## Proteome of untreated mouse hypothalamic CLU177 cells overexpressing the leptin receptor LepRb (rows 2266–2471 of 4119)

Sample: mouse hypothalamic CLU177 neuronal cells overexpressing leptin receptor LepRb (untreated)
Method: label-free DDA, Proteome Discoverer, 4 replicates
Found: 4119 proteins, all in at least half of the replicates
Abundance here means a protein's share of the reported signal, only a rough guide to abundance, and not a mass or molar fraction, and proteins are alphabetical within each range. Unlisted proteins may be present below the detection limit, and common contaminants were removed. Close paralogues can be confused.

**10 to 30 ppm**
Abcc1; Acadm; Acbd6; Acsl4; Adam9; Adissp; Ado; Ahsa2; Akt1; Aldh1l2; Anapc2; Anapc4; Anxa8; Apoo; Apool; Appl1.
Arid1a; Arl8b; Bak1; Bcl2l13; Bri3bp; Bub1b; Ccdc43; Ccdc86; Cdc123; Cdc16; Cdh11; Cdipt; Cdkn2a; Cers5; Cgnl1; Chmp1a.
Chmp2a; Cnbp; Cnot2; Commd9; Creld2; Ctsb; Cwf19l1; Dapk3; Dcun1d5; Ddi2; Ddx10; Ddx20; Ddx24; Ddx41; Dnttip2; Dpy30.
Dynlt1; Echdc1; Efnb2; Ehbp1l1; Elp2; Ergic3; Exoc1; Exoc6b; F11r; Fads2; Far1; Flot1; Fpgs; Gadd45gip1; Gga1; Gnao1.
Gnaq; Gnpda1; Golga2; Golim4; Gopc; Grem1; Hacd3; Hexim1; Hspbap1; Ifitm3; Ifrd1; Igsf8; Impact; Incenp; Isyna1; Iws1.
Kras; Lamtor3; Lsg1; Ltv1; Mad1l1; Mak16; Map2k4; Mfap1b; Mocs3; Mogs; Morf4l1; Mpi; Mrpl13; Mrpl17; Mrpl37; Mrpl39.
Mrpl40; Mrps23; Mrps31; Mrps35; Mrps7; Mta1; Mtch1; Mtx1; Myadm; Ncs1; Ndufb11; Necap1; Neo1; Nid1; Nmd3; Nol6.
Nop10; Nqo2; Nras; Nubp1; Nudt16l1; Nudt9; Osbpl11; Paip1; Pakap; Papss1; Pbrm1; Pdcd5; Pdhx; Pdlim2; Pepd; Pfn2.
Phf6; Pkn2; Plch1; Pml; Pofut2; Pold1; Ppil2; Ppil4; Ppp1cc; Ppp2ca; Ppp2cb; Ppp3ca; Ppp4c; Ppp4r1; Pqbp1; Praf2.
Prpf38a; Prrx1; Psmg1; Psmg2; Ptgs1; Ptk7; Ptpra; Qrich1; Qtrt1; Rab34; Rab3gap2; Rab5b; Rab9a; Rap1a; Rasa3; Rbfox2.
Rbm15; Rbx1; Renbp; Rer1; Rprd1a; Rragc; Rtf1; Safb2; Sap30bp; Scarb1; Scfd2; Serpine1; Sh3glb2; Slc25a11; Slc25a25; Slc2a1.
Slc7a1; Spag7; Spcs2; Srgap2; Srp19; Tax1bp1; Tbcd; Tfip11; Thoc1; Thoc6; Tradd; Tubal3; Ube2h; Ube3a; Ubxn4; Uck2.
Ufc1; Uqcr10; Urod; Utp4; Utp6; Vamp3; Vps28; Vti1b; Wwc2; Xpo7; Xrcc1; Yap1; Zc3hc1; Zranb2.